TAMM41, Phosphatidate cytidylyltransferase, mitochondrial in Bos taurus [Q32L81]

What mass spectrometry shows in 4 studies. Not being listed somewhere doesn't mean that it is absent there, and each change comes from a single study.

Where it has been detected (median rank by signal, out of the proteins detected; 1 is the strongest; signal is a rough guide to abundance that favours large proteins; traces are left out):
  sperm: no. 1500 of 2500 (1 study)
  myoblasts: no. 2400 of 4800 (1 study)
  kidney: no. 2700 of 5200 (1 study)
  granulosa cells: no. 2500 of 4100 (1 study)